## m7GTP cap-analogue pull-down versus blank beads from mock-inoculated eif4e1 knockout Arabidopsis thaliana

Whole Col-0 Arabidopsis plants carrying a T-DNA insertion that knocks out eIF4E1, a cap-binding translation initiation factor, were mock-inoculated with buffer and grown for 21 days. Extracts were incubated with agarose beads carrying the mRNA cap analogue m7GTP, or with plain agarose beads as a control. Without eIF4E1, cap recognition for translation falls to the remaining family members such as eIFiso4E.

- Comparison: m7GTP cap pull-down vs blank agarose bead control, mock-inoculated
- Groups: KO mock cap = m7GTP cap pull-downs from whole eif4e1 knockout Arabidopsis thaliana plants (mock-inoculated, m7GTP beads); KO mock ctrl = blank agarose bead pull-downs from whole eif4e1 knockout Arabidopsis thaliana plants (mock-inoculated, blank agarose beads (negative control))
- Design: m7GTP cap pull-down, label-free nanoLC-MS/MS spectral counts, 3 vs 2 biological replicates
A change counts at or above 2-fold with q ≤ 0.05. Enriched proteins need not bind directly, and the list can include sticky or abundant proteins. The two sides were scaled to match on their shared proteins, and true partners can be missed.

Of 1748 proteins compared, 21 were enriched.

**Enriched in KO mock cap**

| gene name | protein | fold change | q |
| --- | --- | --- | --- |
| rpl2-A | Large ribosomal subunit protein uL2cz/uL2cy | 8.8-fold | 0.03 |

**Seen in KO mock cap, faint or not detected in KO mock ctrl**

| gene name | protein name | replicates detected |
| --- | --- | --- |
| EIF(ISO)4G1 | Eukaryotic translation initiation factor isoform 4G-1 | 3/3 |
| ABH1 | Nuclear cap-binding protein subunit 1 | 3/3 |
| UGD3 | UDP-glucose 6-dehydrogenase 3 | 3/3 |
| NIT1 | Nitrilase 1 | 3/3 |
| EIF(ISO)4E | Eukaryotic translation initiation factor isoform 4E | 3/3 |
| ARP1 | Large ribosomal subunit protein uL3z | 3/3 |
| EIF(ISO)4G2 | Eukaryotic translation initiation factor isoform 4G-2 | 3/3 |
| PLDALPHA1 | Phospholipase D alpha 1 | 3/3 |
| RPL4A | Large ribosomal subunit protein uL4z | 3/3 |
| CBP20 | Nuclear cap-binding protein subunit 2 | 3/3 |
| MEE13.8 | P-loop containing nucleoside triphosphate hydrolases superfamily protein | 3/3 |
| HCF173 | Protein HIGH CHLOROPHYLL FLUORESCENCE PHENOTYPE 173, chloroplastic | 3/3 |
| At4g09670 | Uncharacterized oxidoreductase At4g09670 | 3/3 |
| UGD2 | UDP-glucose 6-dehydrogenase 2 | 3/3 |
| XTH32 | Probable xyloglucan endotransglucosylase/hydrolase protein 32 | 3/3 |
| RPL4D | Large ribosomal subunit protein uL4y | 3/3 |
| RPL19A | Large ribosomal subunit protein eL19x | 3/3 |
| RPL10A | Large ribosomal subunit protein uL16z | 3/3 |
| ISPE | 4-diphosphocytidyl-2-C-methyl-D-erythritol kinase, chloroplastic | 3/3 |
| NQR | ARP protein (REF) | 3/3 |

The cap-bound fraction includes the isoform initiation complex (eIFiso4E with both eIFiso4G1 and eIFiso4G2) and the nuclear cap-binding proteins ABH1/CBP80 and CBP20. Ribosomal proteins and a few chloroplast and metabolic enzymes probably come along indirectly or bind the beads nonspecifically.